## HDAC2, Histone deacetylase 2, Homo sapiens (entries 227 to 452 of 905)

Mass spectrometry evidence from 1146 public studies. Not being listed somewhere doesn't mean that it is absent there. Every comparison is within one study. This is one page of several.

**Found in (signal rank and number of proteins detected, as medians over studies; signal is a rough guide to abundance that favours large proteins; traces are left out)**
  SK-HEP-1 cells; rank 1000 of 3600 (1 study)
  H4 cells; rank 1200 of 5100 (1 study)
  peripheral blood leukemia cells; rank 1200 of 5600 (3 studies, 1200 to 1600)
  COR-L24 cells; rank 1500 of 8500 (1 study)
  astrocytes; rank 1000 of 4000 (3 studies, 720 to 1900)
  kidney endothelial cells; rank 1500 of 8500 (1 study)
  HCCLM3 cells; rank 1300 of 5800 (1 study)
  MV4-11 cells; rank 1400 of 6700 (5 studies, 380 to 2800)
  BT40 cells; rank 1100 of 4600 (1 study)
  U251 cells; rank 1400 of 6600 (2 studies, 360 to 2400)
  lung endothelial cells; rank 1500 of 8500 (1 study)
  NB4 cells; rank 1200 of 4900 (2 studies, 1100 to 1300)
  MIA PaCa-2 cells; rank 1300 of 6100 (9 studies, middle half 850 to 1500)
  A375R cells; rank 1300 of 5600 (1 study)
  ML-2 cells; rank 1300 of 5800 (1 study)
  placental villi; rank 960 of 3200 (1 study)
  P12-ICHIKAWA cells; rank 970 of 3300 (1 study)
  H1688 cells; rank 790 of 2200 (1 study)
  placental villi (Homo sapiens with Zika virus); rank 960 of 3200 (1 study)
  HFFF-TERT fibroblasts (Homo sapiens with Human betaherpesvirus 5); rank 1400 of 7000 (2 studies, 1200 to 1600)
  iPSC-derived cardiomyocytes; rank 1200 of 4600 (8 studies, middle half 530 to 1300)
  NCI-H1568 cells; rank 1400 of 7200 (1 study)
  iPSC-derived neuronal cells; rank 1500 of 7600 (1 study)
  peripheral blood AML blasts; rank 1300 of 5500 (1 study)
  U-87 MG cells; rank 1500 of 7400 (3 studies, 640 to 2000)
  HUVEC; rank 1400 of 6300 (6 studies, 810 to 2100)
  cancer cell lines; rank 1400 of 6900 (2 studies, 1200 to 1700)
  Huh7 cells; rank 1400 of 7000 (12 studies, middle half 1300 to 1800)
  CD34+ bone marrow cells; rank 1100 of 4100 (1 study)
  ovarian clear cell carcinoma cells; rank 1400 of 6100 (1 study)
  testis; rank 1300 of 5700 (1 study)
  differentiated SH-SY5Y cells; rank 630 of 1300 (1 study)
  1BR3-hTERT cells; rank 1500 of 7400 (1 study)
  ECRF24 cells; rank 1000 of 3300 (1 study)
  umbilical vein endothelial cells; rank 1300 of 5600 (4 studies, 870 to 2500)
  OECM-1 cells; rank 1400 of 6700 (1 study)
  MDA-MB-468 cells; rank 1300 of 5600 (5 studies, 950 to 1800)
  iPSC-derived microglia; rank 1400 of 6700 (2 studies, 1100 to 1700)
  OCI-AML3 cells; rank 1200 of 4300 (3 studies, 960 to 2000)
  embryo; rank 610 of 1200 (1 study)
  SK-MEL-2 cells; rank 1400 of 6600 (1 study)
  gastric cancer cell lines; rank 1500 of 7500 (1 study)
  MNT-1 cells; rank 1400 of 5800 (2 studies, 980 to 1700)
  SU-DIPGXIII cells; rank 910 of 2600 (1 study)
  mesangial cells; rank 1500 of 6800 (1 study)
  Ramos cells; rank 1300 of 5500 (4 studies, 440 to 2100)
  MCF-7 cells; rank 1200 of 4600 (31 studies, middle half 760 to 1500)
  MCF10A cells; rank 1400 of 5600 (9 studies, middle half 1100 to 1900)
  prostate cancer cells; rank 1700 of 8400 (2 studies, 1400 to 1900)
  cardiac endothelial cells; rank 1700 of 8400 (1 study)
  SK-BR-3 cells; rank 1400 of 5600 (3 studies, 1000 to 2100)
  Huh7 xenograft tumor (Homo sapiens with Mus musculus); rank 1200 of 4400 (1 study)
  SNU-C5 cells (Homo sapiens with Escherichia coli); rank 1700 of 9100 (1 study)
  JeKo-1 cells; rank 1400 of 5500 (1 study)
  mammary epithelial and breast cancer cell lines; rank 1200 of 4300 (1 study)
  imBMEP-A cells; rank 1100 of 3500 (1 study)
  bone marrow mesenchymal progenitor cells; rank 1100 of 3500 (1 study)
  PLB-985 cells; rank 1400 of 5900 (1 study)
  trophectoderm stem cells; rank 1000 of 3000 (1 study)
  2102Ep cells; rank 1100 of 3200 (1 study)
  fibroblasts (Homo sapiens with Murine respirovirus); rank 1600 of 7300 (1 study)
  CCRF-CEM cells; rank 1100 of 3600 (1 study)
  PEER cells; rank 1100 of 3400 (1 study)
  KG-1 cells; rank 1500 of 6000 (1 study)
  Jurkat cells; rank 1500 of 6300 (16 studies, middle half 910 to 1800)
  SNU-C5 cells; rank 1700 of 8000 (1 study)
  mature monocyte-derived dendritic cells (Homo sapiens with human herpesvirus 2); rank 1200 of 3800 (1 study)
  EOL-1 cells; rank 1400 of 5900 (1 study)
  cortical neurons; rank 880 of 2200 (1 study)
  WM239A cells; rank 1600 of 7200 (1 study)
  low-grade serous ovarian carcinoma cell lines; rank 1400 of 5500 (1 study)
  SK-N-SH cells (Homo sapiens with Severe acute respiratory syndrome coronavirus 2); rank 1300 of 4600 (1 study)
  KG-1a cells; rank 1500 of 6000 (1 study)
  differentiated neural progenitor cells; rank 1500 of 5900 (1 study)
  Caki-2 cells; rank 1100 of 3300 (1 study)
  OE19 cells; rank 1100 of 3200 (1 study)
  ACH-3P cells; rank 980 of 2600 (1 study)
  OMM2.3 cells; rank 1100 of 3300 (1 study)
  MCF7 and T47D cells; rank 1700 of 7400 (1 study)
  HCT116 cells; rank 1400 of 5400 (31 studies, middle half 920 to 1900)
  colon cancer cells; rank 1500 of 6100 (1 study)
  skin-derived mast cells; rank 1200 of 4100 (1 study)
  HT-1080 cells; rank 1400 of 5000 (5 studies, 480 to 2000)
  iPSC-derived macrophages; rank 1400 of 5300 (3 studies, 1400 to 4700)
  kidney; rank 1300 of 4700 (2 studies, 680 to 2000)
  Ewing sarcoma xenograft tumors (Homo sapiens with Mus musculus); rank 1500 of 5600 (1 study)
  HaCaT cells; rank 1400 of 4900 (6 studies, 710 to 2200)
  WM-266-4 cells; rank 970 of 2500 (1 study)
  22Rv1 cells; rank 1400 of 5200 (7 studies, 740 to 2100)
  KYSE-270 cells; rank 1800 of 8300 (1 study)
  ovarian tumor; rank 1700 of 7300 (3 studies, 1100 to 2600)
  Panc 10.05 cells; rank 1500 of 5500 (1 study)
  HGEK-16 gingival keratinocytes; rank 1100 of 3100 (1 study)
  liver endothelial cells; rank 1800 of 8400 (1 study)
  femoral artery; rank 1200 of 3600 (1 study)
  GP2d cells; rank 1600 of 6200 (1 study)
  blood outgrowth endothelial cells; rank 1800 of 8300 (1 study)
  dermal lymphatic endothelial cells; rank 1400 of 4600 (1 study)
  A549 cells (Homo sapiens with Simian adenovirus Y25 with Severe acute respiratory syndrome coronavirus 2); rank 1600 of 6400 (1 study)
  cultured cancer cells; rank 1800 of 8300 (1 study)
  MOLM-13 cells; rank 1400 of 4800 (4 studies, 450 to 1700)
  Panc-1 cells; rank 1500 of 5600 (8 studies, middle half 1400 to 1800)
  metastatic pancreatic ductal adenocarcinoma tumor; rank 1700 of 7000 (1 study)
  NCI-H2030 cells; rank 1500 of 5600 (2 studies, 940 to 2100)
  mature monocyte-derived dendritic cells (Homo sapiens with human herpesvirus 1); rank 1200 of 3800 (1 study)
  HFFF-TERT fibroblasts; rank 1700 of 6900 (2 studies, 1300 to 2100)
  endothelial colony forming cells; rank 1800 of 8300 (1 study)
  LNCaP cells; rank 1600 of 6000 (7 studies, 390 to 2600)
  MDA-MB-231 cells; rank 1300 of 4100 (38 studies, middle half 870 to 1600)
  breast tumor; rank 1300 of 4100 (5 studies, 1100 to 3500)
  OCI-AML2 cells; rank 1500 of 5200 (2 studies, 1400 to 1500)
  teratoma; rank 1200 of 3400 (1 study)
  SU.86.86 cells; rank 1800 of 7900 (1 study)
  AML cells; rank 1600 of 5800 (4 studies, 920 to 2200)
  endothelial cells; rank 1100 of 2700 (2 studies, 610 to 1500)
  thoracic aorta; rank 1700 of 6800 (1 study)
  pancreatic duct-like organoids; rank 1500 of 5200 (2 studies, 1300 to 1700)
  A549 cells (Homo sapiens with Human adenovirus C serotype 5); rank 1600 of 5600 (1 study)
  Flp-In T-REx 293 cells; rank 1900 of 8300 (1 study)
  HEL92.1.7 cells; rank 1600 of 5800 (1 study)
  H226 cells; rank 1200 of 3100 (1 study)
  cardiac organoids; rank 1500 of 5200 (2 studies, 770 to 2300)
  fibroblasts; rank 1600 of 5700 (6 studies, 830 to 2200)
  Huh7 cells (Homo sapiens with SARS coronavirus); rank 1700 of 6500 (1 study)
  SK-OV-3 cells; rank 1400 of 4400 (4 studies, 910 to 2900)
  RPTEC/TERT1 cells; rank 1200 of 3300 (2 studies, 980 to 1400)
  induced neurons; rank 1600 of 5900 (5 studies, 730 to 2200)
  DAOY cells; rank 1600 of 5900 (2 studies, 1300 to 2000)
  HMC3 cells; rank 1900 of 8100 (2 studies, 1100 to 2700)
  VCaP cells; rank 1800 of 7100 (1 study)
  HFFF-TERT fibroblasts (Homo sapiens with Vaccinia virus); rank 1800 of 6900 (2 studies, 1200 to 2400)
  OCI-AML5 cells; rank 1600 of 5900 (1 study)
  MEG-01 cells; rank 1800 of 7300 (2 studies, 1100 to 2600)
  HGEK-16 gingival keratinocytes (Homo sapiens with Aggregatibacter aphrophilus with Aggregatibacter actinomycetemcomitans); rank 1200 of 3300 (1 study)
  osteosarcoma cells; rank 1800 of 7100 (1 study)
  monocyte-derived mature dendritic cells (Homo sapiens with Human alphaherpesvirus 2); rank 1300 of 3900 (1 study)
  Mono-Mac-6 cells; rank 1700 of 6000 (1 study)
  H4 neuroglioma cells; rank 1300 of 3500 (1 study)
  DKFZ-BT66 cells; rank 1600 of 5700 (1 study)
  HGEK-16 gingival keratinocytes (Homo sapiens with Aggregatibacter aphrophilus); rank 1300 of 3300 (1 study)
  trophoblast stem cells; rank 1600 of 5200 (2 studies, 1200 to 1900)
  hematopoietic stem cells; rank 1300 of 3500 (1 study)
  1411H cells; rank 1000 of 2100 (1 study)
  LNCaP AI cells; rank 1800 of 6700 (1 study)
  A549 cells; rank 1700 of 6300 (27 studies, middle half 1200 to 2200)
  luminal progenitor cells; rank 1700 of 5800 (1 study)
  hTERT-BJ-5ta fibroblasts; rank 1100 of 2300 (1 study)
  bronchoalveolar lavage fluid; rank 1500 of 4600 (1 study)
  monocyte-derived mature dendritic cells (Homo sapiens with Human alphaherpesvirus 1); rank 1400 of 3900 (1 study)
  Calu-3 cells (Homo sapiens with Severe acute respiratory syndrome coronavirus 2); rank 1900 of 7400 (4 studies, 1300 to 2700)
  keratinocytes; rank 1400 of 4000 (5 studies, 1300 to 1700)
  A549-ACE2 cells (Homo sapiens with Severe acute respiratory syndrome-related coronavirus); rank 1700 of 5700 (1 study)
  B-ALL cells; rank 950 of 1800 (1 study)
  LNCaP-abl cells; rank 970 of 1900 (1 study)
  AC16 cells (Homo sapiens with Severe acute respiratory syndrome coronavirus 2); rank 1500 of 4400 (1 study)
  placenta; rank 1100 of 2500 (1 study)
  HCT-15 cells; rank 1700 of 5900 (2 studies, 1500 to 2000)
  cancer-associated fibroblasts; rank 1800 of 6700 (2 studies, 1400 to 2300)
  maternal-fetal contact region; rank 780 of 1200 (1 study)
  SeAx cells; rank 1300 of 3500 (1 study)
  HMy2.C1R cells; rank 2000 of 7700 (1 study)
  glioblastoma stem cells; rank 1200 of 2900 (2 studies, 990 to 1400)
  Caco-2 cells (Homo sapiens with Severe acute respiratory syndrome coronavirus 2); rank 1600 of 5100 (4 studies, 960 to 2400)
  H1299 cells; rank 1900 of 7300 (3 studies, 870 to 2500)
  meibomian gland carcinoma cells; rank 1400 of 3800 (1 study)
  prostate tumor xenograft; rank 880 of 1500 (1 study)
  ME-1 cells; rank 1700 of 5800 (1 study)
  451Lu cells; rank 1400 of 4000 (1 study)
  PL-21 cells; rank 1700 of 5700 (1 study)
  SW1990 cells; rank 1900 of 7000 (1 study)
  SUM159PT cells; rank 1700 of 5600 (5 studies, 130 to 2300)
  Kasumi-1 cells; rank 1500 of 4500 (3 studies, 1500 to 2100)
  podocytes; rank 1200 of 2900 (1 study)
  SiHa cells; rank 870 of 1400 (1 study)
  DKFZ-BT40 cells; rank 1700 of 5600 (1 study)
  IMR-90 cells; rank 2000 of 7500 (1 study)
  A549-ACE2 cells (Homo sapiens with Severe acute respiratory syndrome coronavirus 2); rank 1700 of 5700 (3 studies, 1100 to 2600)
  monocyte-derived dendritic cells; rank 1100 of 2100 (1 study)
  PNT1A cells; rank 1700 of 5300 (1 study)
  A549-hACE2 cells (Homo sapiens with Severe acute respiratory syndrome coronavirus 2); rank 1900 of 6700 (1 study)
  stem cell-derived islets; rank 1600 of 4700 (1 study)
  patient-derived glioblastoma cells; rank 1500 of 4100 (1 study)
  dentate gyrus; rank 1600 of 4900 (1 study)
  AML blasts; rank 1800 of 5800 (2 studies, 1200 to 2400)
  MOLT-4 cells; rank 1700 of 5600 (2 studies, 1300 to 2200)
  A2780 cells; rank 2000 of 7300 (3 studies, 1900 to 3000)
  SIG-M5 cells; rank 1800 of 5800 (1 study)
  MM6 cells; rank 1800 of 5900 (1 study)
  low-density neutrophils; rank 1300 of 3200 (1 study)
  CD4+ CAR-T cells; rank 1700 of 5100 (1 study)
  DLD-1 cells; rank 1500 of 3800 (9 studies, middle half 840 to 1500)
  circulating osteoprogenitor cells; rank 1300 of 2900 (1 study)
  RS4;11 cells; rank 1800 of 5800 (1 study)
  spleen; rank 1400 of 3200 (1 study)
  A549-ACE2 cells; rank 1800 of 5700 (3 studies, 960 to 2400)
  HGEK-16 gingival keratinocytes (Homo sapiens with Aggregatibacter actinomycetemcomitans); rank 1400 of 3300 (1 study)
  UMRC-2 cells; rank 1200 of 2400 (1 study)
  stem cell-derived cardiomyocyte aggregates; rank 1500 of 4000 (1 study)
  thymus; rank 1300 of 3100 (1 study)
  Hep3B2.1-7 cells; rank 2000 of 6600 (1 study)
  CD4+ T cells; rank 1700 of 5200 (4 studies, 1100 to 2700)
  A549-hACE2 cells; rank 2000 of 6700 (1 study)
  tumor; rank 1900 of 6200 (1 study)
  N/TERT keratinocytes; rank 1700 of 4700 (1 study)
  RCC4 cells; rank 1900 of 6300 (1 study)
  THP-1 macrophages; rank 1700 of 4900 (7 studies, 1300 to 3000)
  NCI-H838 cells; rank 1400 of 3100 (1 study)
  Huh1 cells; rank 1900 of 5900 (2 studies, 1200 to 2600)
  T24 cells; rank 2000 of 6400 (2 studies, 1300 to 2600)
  H441 cells; rank 2100 of 7600 (3 studies, 1500 to 2500)
  monocyte-derived mature dendritic cells; rank 1500 of 3900 (1 study)
  craniopharyngioma; rank 1800 of 5300 (1 study)
  GAMG cells; rank 2000 of 7000 (2 studies, 1400 to 2700)
  pancreatic tumor; rank 2200 of 8200 (2 studies, 1300 to 3200)
  AMO-1 cells; rank 1800 of 5300 (1 study)
  mature monocyte-derived dendritic cells; rank 1500 of 3800 (1 study)
  H1975 cells; rank 1400 of 3000 (1 study)
  giant cell tumor of bone cells; rank 2100 of 7000 (1 study)
  BEAS-2B cells; rank 1800 of 5100 (2 studies, 870 to 2700)
  2-cell embryo; rank 1900 of 6100 (1 study)
  LPS141 cells; rank 2000 of 6600 (1 study)
  HepG2 cells; rank 2000 of 6200 (19 studies, middle half 1400 to 2200)
  A1847 cells; rank 1700 of 4400 (1 study)
  skin tumor; rank 2000 of 6500 (1 study)
  myocardium; rank 1900 of 6000 (1 study)
  intracellular in epithelial cells (Pseudomonas aeruginosa with Homo sapiens); rank 1600 of 4200 (1 study)